Vibrio cholerae sucD (Succinate--CoA ligase)

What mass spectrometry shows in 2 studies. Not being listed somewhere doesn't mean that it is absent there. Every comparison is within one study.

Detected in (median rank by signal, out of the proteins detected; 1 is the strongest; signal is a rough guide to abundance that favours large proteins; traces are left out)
cultured cells | rank 75 of 2200 (1 study)

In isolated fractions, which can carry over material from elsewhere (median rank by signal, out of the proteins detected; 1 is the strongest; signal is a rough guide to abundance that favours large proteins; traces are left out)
cultured cells, membranes | rank 240 of 1700 (1 study)

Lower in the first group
rpoN knockout vs parent strain, in Vibrio cholerae N16961 cells: 1.3× (n=4)